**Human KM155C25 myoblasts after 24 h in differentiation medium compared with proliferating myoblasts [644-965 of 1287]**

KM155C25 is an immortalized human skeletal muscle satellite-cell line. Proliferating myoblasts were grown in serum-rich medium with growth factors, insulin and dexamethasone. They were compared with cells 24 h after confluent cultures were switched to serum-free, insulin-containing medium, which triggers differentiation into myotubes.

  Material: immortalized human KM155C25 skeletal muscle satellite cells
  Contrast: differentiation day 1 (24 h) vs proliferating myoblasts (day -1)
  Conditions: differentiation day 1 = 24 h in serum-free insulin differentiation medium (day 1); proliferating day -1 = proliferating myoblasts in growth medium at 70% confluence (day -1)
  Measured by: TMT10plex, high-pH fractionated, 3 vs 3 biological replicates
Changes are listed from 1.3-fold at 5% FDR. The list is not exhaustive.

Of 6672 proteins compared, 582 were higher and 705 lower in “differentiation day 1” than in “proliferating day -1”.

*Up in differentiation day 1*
DIABLO (Diablo IAP-binding mitochondrial protein): 1.4x, 3/3 agree; EPB41L1 (Band 4.1-like protein 1): 1.4x, 3/3 agree; ADAM17 (Disintegrin and metalloproteinase domain-containing protein 17): 1.4x, 3/3 agree; MT-CO2 (Cytochrome c oxidase subunit 2): 1.4x, 3/3 agree; ALDOC (Fructose-bisphosphate aldolase C): 1.4x, 3/3 agree; RAB9A (Ras-related protein Rab-9A): 1.4x, 3/3 agree; JSRP1 (Junctional sarcoplasmic reticulum protein 1): 1.4x, 3/3 agree; GGH (Gamma-glutamyl hydrolase): 1.4x, 3/3 agree; NDUFA10 (NADH dehydrogenase [ubiquinone] 1 alpha subcomplex subunit 10, mitochondrial): 1.4x, 3/3 agree; SARDH (Sarcosine dehydrogenase, mitochondrial): 1.4x, 3/3 agree; POR (NADPH--cytochrome P450 reductase): 1.4x, 3/3 agree; NT5DC3 (5'-nucleotidase domain-containing protein 3): 1.4x, 3/3 agree; ZCCHC24 (Zinc finger CCHC domain-containing protein 24): 1.4x, 3/3 agree; ACADSB (Short/branched chain specific acyl-CoA dehydrogenase, mitochondrial): 1.4x, 3/3 agree; GSR (Glutathione reductase, mitochondrial): 1.4x, 3/3 agree; VMAC (Vimentin-type intermediate filament-associated coiled-coil protein): 1.4x, 3/3 agree; HIBADH (3-hydroxyisobutyrate dehydrogenase, mitochondrial): 1.4x, 3/3 agree; SERPINF1 (Pigment epithelium-derived factor): 1.4x, 3/3 agree; F13A1 (Coagulation factor XIII A chain): 1.4x, 3/3 agree; THAP11 (THAP domain-containing protein 11): 1.4x, 3/3 agree; HLA-E (HLA class I histocompatibility antigen, alpha chain E): 1.4x, 3/3 agree; ACAD8 (Isobutyryl-CoA dehydrogenase, mitochondrial): 1.4x, 3/3 agree; MACROH2A1 (Core histone macro-H2A.1): 1.4x, 3/3 agree; THYN1 (Thymocyte nuclear protein 1): 1.4x, 3/3 agree.
NR3C1 (Glucocorticoid receptor): 1.4x, 3/3 agree; CRBN (Protein cereblon): 1.4x, 3/3 agree; GPX4 (Phospholipid hydroperoxide glutathione peroxidase GPX4): 1.4x, 3/3 agree; LARP6 (La-related protein 6): 1.4x, 3/3 agree; IFIT2 (Interferon-induced protein with tetratricopeptide repeats 2): 1.4x, 3/3 agree; ETFA (Electron transfer flavoprotein subunit alpha, mitochondrial): 1.4x, 3/3 agree; C1orf174 (UPF0688 protein C1orf174): 1.4x, 3/3 agree; ALDH4A1 (Delta-1-pyrroline-5-carboxylate dehydrogenase, mitochondrial): 1.4x, 3/3 agree; GLI3 (Transcriptional activator GLI3): 1.4x, 3/3 agree; RBM33 (RNA-binding protein 33): 1.4x, 3/3 agree; ECI1 (Enoyl-CoA delta isomerase 1, mitochondrial): 1.4x, 3/3 agree; RUNX1 (Runt-related transcription factor 1): 1.4x, 3/3 agree; SUCLG2 (Succinate--CoA ligase [GDP-forming] subunit beta, mitochondrial): 1.4x, 3/3 agree; NCOA1 (Nuclear receptor coactivator 1): 1.4x, 3/3 agree; TIMM44 (Mitochondrial import inner membrane translocase subunit TIM44): 1.4x, 3/3 agree; TRMU (Mitochondrial tRNA-specific 2-thiouridylase 1): 1.4x, 3/3 agree; H2BC12 (Histone H2B type 1-K): 1.4x, 3/3 agree; TXNRD2 (Thioredoxin reductase 2, mitochondrial): 1.4x, 3/3 agree; ANXA11 (Annexin A11): 1.4x, 3/3 agree; ITM2C (Integral membrane protein 2C): 1.4x, 3/3 agree; ATP5PF (ATP synthase peripheral stalk subunit F6, mitochondrial): 1.4x, 3/3 agree; H2AX (Histone H2AX): 1.4x, 3/3 agree; TMEM11 (Transmembrane protein 11, mitochondrial): 1.4x, 3/3 agree; RRAGC (Ras-related GTP-binding protein C): 1.4x, 3/3 agree.
PLEKHF1 (Pleckstrin homology domain-containing family F member 1): 1.4x, 3/3 agree; RTN2 (Reticulon-2): 1.4x, 3/3 agree; IVD (Isovaleryl-CoA dehydrogenase, mitochondrial): 1.4x, 3/3 agree; ABHD10 (Palmitoyl-protein thioesterase ABHD10, mitochondrial): 1.4x, 3/3 agree; TTC17 (Tetratricopeptide repeat protein 17): 1.4x, 3/3 agree; FITM1 (Fat storage-inducing transmembrane protein 1): 1.4x, 3/3 agree; PPP1R12B (Protein phosphatase 1 regulatory subunit 12B): 1.4x, 3/3 agree; CRAT (Carnitine O-acetyltransferase): 1.4x, 3/3 agree; NDUFB5 (NADH dehydrogenase [ubiquinone] 1 beta subcomplex subunit 5, mitochondrial): 1.4x, 3/3 agree; CCDC127 (Coiled-coil domain-containing protein 127): 1.4x, 3/3 agree; SGCG (Gamma-sarcoglycan): 1.4x, 3/3 agree; VDAC1 (Non-selective voltage-gated ion channel VDAC1): 1.4x, 3/3 agree; NPEPPS (Puromycin-sensitive aminopeptidase): 1.4x, 3/3 agree; ECH1 (Delta(3,5)-Delta(2,4)-dienoyl-CoA isomerase, mitochondrial): 1.4x, 3/3 agree; AK2 (Adenylate kinase 2, mitochondrial): 1.4x, 3/3 agree; AUH (Methylglutaconyl-CoA hydratase, mitochondrial): 1.4x, 3/3 agree; DECR1 (2,4-dienoyl-CoA reductase [(3E)-enoyl-CoA-producing], mitochondrial): 1.4x, 3/3 agree; GFER (FAD-linked sulfhydryl oxidase ALR): 1.4x, 3/3 agree; FBXO10 (F-box only protein 10): 1.4x, 3/3 agree; PHF10 (PHD finger protein 10): 1.4x, 3/3 agree; LMNA (Prelamin-A/C): 1.4x, 3/3 agree; PLAAT3 (Phospholipase A and acyltransferase 3): 1.4x, 3/3 agree; PRDX3 (Thioredoxin-dependent peroxide reductase, mitochondrial): 1.4x, 3/3 agree; COQ9 (Ubiquinone biosynthesis protein COQ9, mitochondrial): 1.4x, 3/3 agree.
H2BC26 (Histone H2B type 3-B): 1.4x, 3/3 agree; RTN4 (Reticulon-4): 1.4x, 3/3 agree; SLC39A7 (Zinc transporter SLC39A7): 1.4x, 3/3 agree; GBA1 (Lysosomal acid glucosylceramidase): 1.4x, 3/3 agree; ASS1 (Argininosuccinate synthase): 1.4x, 3/3 agree; NAGA (Alpha-N-acetylgalactosaminidase): 1.4x, 3/3 agree; SHQ1 (Protein SHQ1 homolog): 1.4x, 3/3 agree; PCBD2 (Pterin-4-alpha-carbinolamine dehydratase 2): 1.4x, 3/3 agree; HSPA4L (Heat shock 70 kDa protein 4L): 1.4x, 3/3 agree; SLC16A1 (Monocarboxylate transporter 1): 1.4x, 3/3 agree; NMNAT1 (Nicotinamide/nicotinic acid mononucleotide adenylyltransferase 1): 1.4x, 3/3 agree; PIEZO1 (Piezo-type mechanosensitive ion channel component 1): 1.4x, 3/3 agree; SUCLA2 (Succinate--CoA ligase [ADP-forming] subunit beta, mitochondrial): 1.4x, 3/3 agree; SLC9A9 (Sodium/hydrogen exchanger 9): 1.4x, 3/3 agree; LAGE3 (EKC/KEOPS complex subunit LAGE3): 1.4x, 3/3 agree; LEMD2 (LEM domain-containing protein 2): 1.4x, 3/3 agree; PNPLA6 (Patatin-like phospholipase domain-containing protein 6): 1.4x, 3/3 agree; SEPTIN9 (Septin-9): 1.3x, 3/3 agree; RPP40 (Ribonuclease P protein subunit p40): 1.3x, 3/3 agree; PARP14 (Protein mono-ADP-ribosyltransferase PARP14): 1.3x, 3/3 agree; LARP7 (La-related protein 7): 1.3x, 3/3 agree; TRAF4 (TNF receptor-associated factor 4): 1.3x, 3/3 agree; PDPR (Pyruvate dehydrogenase phosphatase regulatory subunit, mitochondrial): 1.3x, 3/3 agree; RDH13 (Retinol dehydrogenase 13): 1.3x, 3/3 agree.
HSD17B8 ((3R)-3-hydroxyacyl-CoA dehydrogenase): 1.3x, 3/3 agree; BCAT2 (Branched-chain-amino-acid aminotransferase, mitochondrial): 1.3x, 3/3 agree; NME3 (Nucleoside diphosphate kinase 3): 1.3x, 3/3 agree; TNNT3 (Troponin T, fast skeletal muscle): 1.3x, 3/3 agree; NPEPL1 (Probable aminopeptidase NPEPL1): 1.3x, 3/3 agree; COX7A2 (Cytochrome c oxidase subunit 7A2, mitochondrial): 1.3x, 3/3 agree; ACAA2 (3-ketoacyl-CoA thiolase, mitochondrial): 1.3x, 3/3 agree; SUN1 (SUN domain-containing protein 1): 1.3x, 3/3 agree; CISD2 (CDGSH iron-sulfur domain-containing protein 2): 1.3x, 3/3 agree; SLC17A5 (Sialin): 1.3x, 3/3 agree; SH2B2 (SH2B adapter protein 2): 1.3x, 3/3 agree; ZNF131 (Zinc finger protein 131): 1.3x, 2/2 agree; ACAT1 (Acetyl-CoA acetyltransferase, mitochondrial): 1.3x, 3/3 agree; NDUFC1 (NADH dehydrogenase [ubiquinone] 1 subunit C1, mitochondrial): 1.3x, 3/3 agree; ING1 (Inhibitor of growth protein 1): 1.3x, 3/3 agree; ACAD9 (Complex I assembly factor ACAD9, mitochondrial): 1.3x, 3/3 agree; PSME1 (Proteasome activator complex subunit 1): 1.3x, 3/3 agree; TMEM9 (Proton-transporting V-type ATPase complex assembly regulator TMEM9): 1.3x, 3/3 agree; TAP1 (Antigen peptide transporter 1): 1.3x, 3/3 agree; PDLIM3 (PDZ and LIM domain protein 3): 1.3x, 3/3 agree; XPC (DNA repair protein complementing XP-C cells): 1.3x, 3/3 agree; TAF7 (Transcription initiation factor TFIID subunit 7): 1.3x, 3/3 agree; PMS2CL (Protein PMS2CL): 1.3x, 3/3 agree; PURB (Transcriptional regulator protein Pur-beta): 1.3x, 3/3 agree.
SAMM50 (Sorting and assembly machinery component 50 homolog): 1.3x, 3/3 agree; MYL6B (Myosin light chain 6B): 1.3x, 3/3 agree; PCGF5 (Polycomb group RING finger protein 5): 1.3x, 3/3 agree; FRY (Protein furry homolog): 1.3x, 3/3 agree; FAM210B (Protein FAM210B, mitochondrial): 1.3x, 3/3 agree; ABRAXAS1 (BRCA1-A complex subunit Abraxas 1): 1.3x, 3/3 agree; CDH15 (Cadherin-15): 1.3x, 3/3 agree; ARHGEF37 (Rho guanine nucleotide exchange factor 37): 1.3x, 3/3 agree; LAMP1 (Lysosome-associated membrane glycoprotein 1): 1.3x, 3/3 agree; RAP2B (Ras-related protein Rap-2b): 1.3x, 3/3 agree; GNA13 (Guanine nucleotide-binding protein subunit alpha-13): 1.3x, 3/3 agree; CORO7 (Coronin-7): 1.3x, 3/3 agree; TANK (TRAF family member-associated NF-kappa-B activator): 1.3x, 2/2 agree; THAP12 (52 kDa repressor of the inhibitor of the protein kinase): 1.3x, 3/3 agree; TMEM192 (Transmembrane protein 192): 1.3x, 3/3 agree; GHITM (Growth hormone-inducible transmembrane protein): 1.3x, 3/3 agree; AKAP8 (A-kinase anchor protein 8): 1.3x, 3/3 agree; COX5B (Cytochrome c oxidase subunit 5B, mitochondrial): 1.3x, 3/3 agree; ANK2 (Ankyrin-2): 1.3x, 3/3 agree; RFX7 (DNA-binding protein RFX7): 1.3x, 3/3 agree; EHD3 (EH domain-containing protein 3): 1.3x, 3/3 agree; LAPTM4A (Lysosomal-associated transmembrane protein 4A): 1.3x, 3/3 agree; TAMM41 (Phosphatidate cytidylyltransferase, mitochondrial): 1.3x, 3/3 agree; TOP2B (DNA topoisomerase 2-beta): 1.3x, 3/3 agree.
HADHB (Trifunctional enzyme subunit beta, mitochondrial): 1.3x, 3/3 agree; NRP2 (Neuropilin-2): 1.3x, 3/3 agree; CPT2 (Carnitine O-palmitoyltransferase 2, mitochondrial): 1.3x, 3/3 agree; ACOT2 (Acyl-coenzyme A thioesterase 2, mitochondrial): 1.3x, 3/3 agree; OLFML2B (Olfactomedin-like protein 2B): 1.3x, 3/3 agree; PCYOX1 (Prenylcysteine oxidase 1): 1.3x, 3/3 agree; IMMT (MICOS complex subunit MIC60): 1.3x, 3/3 agree; TMOD1 (Tropomodulin-1): 1.3x, 3/3 agree; PDE2A (cGMP-dependent 3',5'-cyclic phosphodiesterase): 1.3x, 3/3 agree; FNBP4 (Formin-binding protein 4): 1.3x, 3/3 agree; ACSF3 (Malonate--CoA ligase ACSF3, mitochondrial): 1.3x, 3/3 agree; SRCAP (Helicase SRCAP): 1.3x, 3/3 agree; MLIP (Muscular LMNA-interacting protein): 1.3x, 3/3 agree; DLD (Dihydrolipoyl dehydrogenase, mitochondrial): 1.3x, 3/3 agree; PDXK (Pyridoxal kinase): 1.3x, 3/3 agree; CDKN2AIP (CDKN2A-interacting protein): 1.3x, 3/3 agree; COX7C (Cytochrome c oxidase subunit 7C, mitochondrial): 1.3x, 3/3 agree.

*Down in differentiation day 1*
PTAR1 (Protein prenyltransferase alpha subunit repeat-containing protein 1): 1.5x, 3/3 agree; MICAL2 ([F-actin]-monooxygenase MICAL2): 1.5x, 3/3 agree; CAMKK2 (Calcium/calmodulin-dependent protein kinase kinase 2): 1.5x, 3/3 agree; DNAJC1 (DnaJ homolog subfamily C member 1): 1.5x, 3/3 agree; MAD2L1 (Mitotic spindle assembly checkpoint protein MAD2A): 1.5x, 3/3 agree; TM9SF3 (Transmembrane 9 superfamily member 3): 1.5x, 3/3 agree; NCAPH (Condensin complex subunit 2): 1.5x, 3/3 agree; EZH2 (Histone-lysine N-methyltransferase EZH2): 1.5x, 3/3 agree; IBTK (Inhibitor of Bruton tyrosine kinase): 1.5x, 3/3 agree; ANKLE2 (Ankyrin repeat and LEM domain-containing protein 2): 1.5x, 3/3 agree; SRA1 (Steroid receptor RNA activator 1): 1.5x, 3/3 agree; LONP2 (Lon protease homolog 2, peroxisomal): 1.5x, 3/3 agree; MCM3 (DNA replication licensing factor MCM3): 1.5x, 3/3 agree; B4GALT4 (Beta-1,4-galactosyltransferase 4): 1.5x, 3/3 agree; CDC42EP3 (Cdc42 effector protein 3): 1.5x, 3/3 agree; C3 (Complement C3): 1.5x, 3/3 agree; HMGCS1 (Hydroxymethylglutaryl-CoA synthase, cytoplasmic): 1.5x, 3/3 agree; UBR7 (Putative E3 ubiquitin-protein ligase UBR7): 1.5x, 3/3 agree; ELOVL1 (Very long chain fatty acid elongase 1): 1.5x, 3/3 agree; TFEB (Transcription factor EB): 1.5x, 3/3 agree; BTF3 (Transcription factor BTF3): 1.5x, 3/3 agree; PTTG1IP (Pituitary tumor-transforming gene 1 protein-interacting protein): 1.5x, 3/3 agree; LIX1L (LIX1-like protein): 1.5x, 3/3 agree.
CEP192 (Centrosomal protein of 192 kDa): 1.5x, 3/3 agree; RPS23 (Small ribosomal subunit protein uS12): 1.5x, 3/3 agree; MCM7 (DNA replication licensing factor MCM7): 1.5x, 3/3 agree; BPNT2 (Golgi-resident adenosine 3',5'-bisphosphate 3'-phosphatase): 1.5x, 3/3 agree; RPL17 (Large ribosomal subunit protein uL22): 1.5x, 3/3 agree; HINT1 (Adenosine 5'-monophosphoramidase HINT1): 1.5x, 3/3 agree; CTTNBP2NL (CTTNBP2 N-terminal-like protein): 1.5x, 3/3 agree; AKAP11 (A-kinase anchor protein 11): 1.5x, 3/3 agree; HSPA8 (Heat shock cognate 71 kDa protein): 1.5x, 3/3 agree; PICALM (Phosphatidylinositol-binding clathrin assembly protein): 1.5x, 3/3 agree; RPL7A (Large ribosomal subunit protein eL8): 1.5x, 3/3 agree; CEP131 (Centrosomal protein of 131 kDa): 1.5x, 3/3 agree; SPECC1L (Cytospin-A): 1.5x, 3/3 agree; POLA1 (DNA polymerase alpha catalytic subunit): 1.5x, 3/3 agree; NLRP10 (NACHT, LRR and PYD domains-containing protein 10): 1.5x, 3/3 agree; CSGALNACT2 (Chondroitin sulfate N-acetylgalactosaminyltransferase 2): 1.5x, 3/3 agree; SPC25 (Kinetochore protein Spc25): 1.5x, 3/3 agree; CAPRIN2 (Caprin-2): 1.4x, 3/3 agree; PABPC1 (Polyadenylate-binding protein 1): 1.4x, 3/3 agree; L1RE1 (LINE-1 retrotransposable element ORF1 protein): 1.4x, 2/2 agree; ARHGAP22 (Rho GTPase-activating protein 22): 1.4x, 3/3 agree; P3H4 (Endoplasmic reticulum protein SC65): 1.4x, 3/3 agree; ADAM9 (Disintegrin and metalloproteinase domain-containing protein 9): 1.4x, 3/3 agree.
RPL15 (Large ribosomal subunit protein eL15): 1.4x, 3/3 agree; PLOD2 (Procollagen-lysine,2-oxoglutarate 5-dioxygenase 2): 1.4x, 3/3 agree; RRBP1 (Ribosome-binding protein 1): 1.4x, 3/3 agree; RBIS (Ribosomal biogenesis factor): 1.4x, 2/2 agree; ANKRD13A (Ankyrin repeat domain-containing protein 13A): 1.4x, 3/3 agree; CDKAL1 (Threonylcarbamoyladenosine tRNA methylthiotransferase): 1.4x, 3/3 agree; TOPBP1 (DNA topoisomerase 2-binding protein 1): 1.4x, 3/3 agree; RANGAP1 (Ran GTPase-activating protein 1): 1.4x, 3/3 agree; THBS1 (Thrombospondin-1): 1.4x, 3/3 agree; C9orf78 (Splicing factor C9orf78): 1.4x, 3/3 agree; CHM (Rab proteins geranylgeranyltransferase component A 1): 1.4x, 3/3 agree; DOCK10 (Dedicator of cytokinesis protein 10): 1.4x, 3/3 agree; SS18 (Protein SSXT): 1.4x, 3/3 agree; MBD3 (Methyl-CpG-binding domain protein 3): 1.4x, 3/3 agree; CLIP1 (CAP-Gly domain-containing linker protein 1): 1.4x, 3/3 agree; PDCL3 (Phosducin-like protein 3): 1.4x, 3/3 agree; EMB (Embigin): 1.4x, 3/3 agree; UBE2J1 (Ubiquitin-conjugating enzyme E2 J1): 1.4x, 3/3 agree; RLIG1 (RNA ligase 1): 1.4x, 2/2 agree; MTFR1 (Mitochondrial fission regulator 1): 1.4x, 3/3 agree; PLCB4 (1-phosphatidylinositol 4,5-bisphosphate phosphodiesterase beta-4): 1.4x, 3/3 agree; RPL27 (Large ribosomal subunit protein eL27): 1.4x, 3/3 agree; PRKCI (Protein kinase C iota type): 1.4x, 3/3 agree.
MCM5 (DNA replication licensing factor MCM5): 1.4x, 3/3 agree; HSPBP1 (Hsp70-binding protein 1): 1.4x, 3/3 agree; RPL36 (Large ribosomal subunit protein eL36): 1.4x, 3/3 agree; ITCH (E3 ubiquitin-protein ligase Itchy homolog): 1.4x, 3/3 agree; PMS1 (PMS1 protein homolog 1): 1.4x, 3/3 agree; CDK2 (Cyclin-dependent kinase 2): 1.4x, 3/3 agree; RPS9 (Small ribosomal subunit protein uS4): 1.4x, 3/3 agree; RPL28 (Large ribosomal subunit protein eL28): 1.4x, 3/3 agree; RPS13 (Small ribosomal subunit protein uS15): 1.4x, 3/3 agree; ARF4 (ADP-ribosylation factor 4): 1.4x, 3/3 agree; MMP14 (Matrix metalloproteinase-14): 1.4x, 3/3 agree; POLRMT (DNA-directed RNA polymerase, mitochondrial): 1.4x, 3/3 agree; FNDC3A (Fibronectin type-III domain-containing protein 3A): 1.4x, 3/3 agree; WDR41 (WD repeat-containing protein 41): 1.4x, 3/3 agree; LARP1 (La-related protein 1): 1.4x, 3/3 agree; KIFBP (KIF-binding protein): 1.4x, 3/3 agree; MCM6 (DNA replication licensing factor MCM6): 1.4x, 3/3 agree; TRIR (Telomerase RNA component interacting RNase): 1.4x, 3/3 agree; CASP4 (Caspase-4): 1.4x, 3/3 agree; RPSA (Small ribosomal subunit protein uS2): 1.4x, 3/3 agree; RPL32 (Large ribosomal subunit protein eL32): 1.4x, 3/3 agree; NDRG1 (Protein NDRG1): 1.4x, 3/3 agree; RPL6 (Large ribosomal subunit protein eL6): 1.4x, 3/3 agree.
RAB1B (Ras-related protein Rab-1B): 1.4x, 3/3 agree; GLIPR1 (Glioma pathogenesis-related protein 1): 1.4x, 3/3 agree; RPLP0 (Large ribosomal subunit protein uL10): 1.4x, 3/3 agree; SIK1B (Probable serine/threonine-protein kinase SIK1B (EC 2.7.11.1) (Salt-inducible kinase 1B)): 1.4x, 3/3 agree; EIF2B2 (Translation initiation factor eIF2B subunit beta): 1.4x, 3/3 agree; RPL26 (Large ribosomal subunit protein uL24): 1.4x, 3/3 agree; ELAC2 (Zinc phosphodiesterase ELAC protein 2): 1.4x, 3/3 agree; EEF2 (Elongation factor 2): 1.4x, 3/3 agree; NCAPD2 (Condensin complex subunit 1): 1.4x, 3/3 agree; FTSJ1 (tRNA (cytidine(32)/guanosine(34)-2'-O)-methyltransferase): 1.4x, 3/3 agree; APLP2 (Amyloid beta precursor like protein 2): 1.4x, 3/3 agree; ACTB (Actin, cytoplasmic 1): 1.4x, 3/3 agree; CSDE1 (Cold shock domain-containing protein E1): 1.4x, 3/3 agree; DNMBP (Dynamin-binding protein): 1.4x, 3/3 agree; TRIP11 (Thyroid receptor-interacting protein 11): 1.4x, 3/3 agree; BAZ1A (Bromodomain adjacent to zinc finger domain protein 1A): 1.4x, 3/3 agree; SYT1 (Synaptotagmin-1): 1.4x, 2/2 agree; DENND5A (DENN domain-containing protein 5A): 1.4x, 3/3 agree; COL4A2 (Collagen alpha-2(IV) chain): 1.4x, 3/3 agree; RLIM (E3 ubiquitin-protein ligase RLIM): 1.4x, 3/3 agree; P3H3 (Prolyl 3-hydroxylase 3): 1.4x, 3/3 agree; ATXN10 (Ataxin-10): 1.4x, 3/3 agree; CCDC50 (Coiled-coil domain-containing protein 50): 1.4x, 3/3 agree.
MPP1 (55 kDa erythrocyte membrane protein): 1.4x, 2/2 agree; TRIM44 (Tripartite motif-containing protein 44): 1.4x, 3/3 agree; GALNT2 (Polypeptide N-acetylgalactosaminyltransferase 2): 1.4x, 3/3 agree; PRORP (Mitochondrial ribonuclease P catalytic subunit): 1.4x, 3/3 agree; QSOX1 (Sulfhydryl oxidase 1): 1.4x, 2/2 agree; RTF2 (Replication termination factor 2): 1.4x, 3/3 agree; KLF16 (Krueppel-like factor 16): 1.4x, 2/2 agree; G3BP1 (Ras GTPase-activating protein-binding protein 1): 1.4x, 3/3 agree; POLE3 (DNA polymerase epsilon subunit 3): 1.4x, 3/3 agree; SLC7A1 (High affinity cationic amino acid transporter 1): 1.4x, 3/3 agree; YTHDF2 (YTH domain-containing family protein 2): 1.4x, 3/3 agree; ZFAND2B (AN1-type zinc finger protein 2B): 1.4x, 3/3 agree; RPL19 (Large ribosomal subunit protein eL19): 1.4x, 3/3 agree; FADS2 (Acyl-CoA 6-desaturase): 1.4x, 3/3 agree; ARPC3 (Actin-related protein 2/3 complex subunit 3): 1.4x, 3/3 agree; DAB2 (Disabled homolog 2): 1.4x, 3/3 agree; USP10 (Ubiquitin carboxyl-terminal hydrolase 10): 1.4x, 3/3 agree; RPS7 (Small ribosomal subunit protein eS7): 1.4x, 3/3 agree; TBC1D2 (TBC1 domain family member 2A): 1.4x, 3/3 agree; SERF2 (Small EDRK-rich factor 2): 1.4x, 3/3 agree; AK5 (Adenylate kinase isoenzyme 5): 1.4x, 3/3 agree; GRSF1 (G-rich sequence factor 1): 1.4x, 3/3 agree; SCN5A (Sodium channel protein type 5 subunit alpha): 1.4x, 3/3 agree.
GFPT1 (Glutamine--fructose-6-phosphate aminotransferase [isomerizing] 1): 1.4x, 3/3 agree; MINPP1 (Multiple inositol polyphosphate phosphatase 1): 1.4x, 3/3 agree; MAN1B1 (Endoplasmic reticulum mannosyl-oligosaccharide 1,2-alpha-mannosidase): 1.4x, 3/3 agree; MSH6 (DNA mismatch repair protein Msh6): 1.4x, 3/3 agree; RNF34 (E3 ubiquitin-protein ligase RNF34): 1.4x, 3/3 agree; MCMBP (Mini-chromosome maintenance complex-binding protein): 1.4x, 3/3 agree; CUTA (Protein CutA): 1.4x, 3/3 agree; FZD1 (Frizzled-1): 1.4x, 3/3 agree; TPT1 (Translationally-controlled tumor protein): 1.4x, 3/3 agree; DKK3 (Dickkopf-related protein 3): 1.4x, 3/3 agree; NRP1 (Neuropilin-1): 1.4x, 3/3 agree; NAA40 (N-alpha-acetyltransferase 40): 1.4x, 3/3 agree; RPS3A (Small ribosomal subunit protein eS1): 1.4x, 3/3 agree; IMPDH2 (Inosine-5'-monophosphate dehydrogenase 2): 1.4x, 3/3 agree; PTP4A2 (Protein tyrosine phosphatase type IVA 2): 1.4x, 3/3 agree; PDCD2 (Programmed cell death protein 2): 1.4x, 3/3 agree; PSD3 (PH and SEC7 domain-containing protein 3): 1.4x, 3/3 agree; SKA2 (Spindle and kinetochore-associated protein 2): 1.4x, 3/3 agree; MCRIP1 (Mapk-regulated corepressor-interacting protein 1): 1.4x, 3/3 agree; FHIP2B (FHF complex subunit HOOK-interacting protein 2B): 1.4x, 3/3 agree; EMG1 (Ribosomal RNA small subunit methyltransferase NEP1): 1.4x, 3/3 agree; FHIP2A (FHF complex subunit HOOK interacting protein 2A): 1.4x, 3/3 agree; AUTS2 (Autism susceptibility gene 2 protein): 1.4x, 3/3 agree.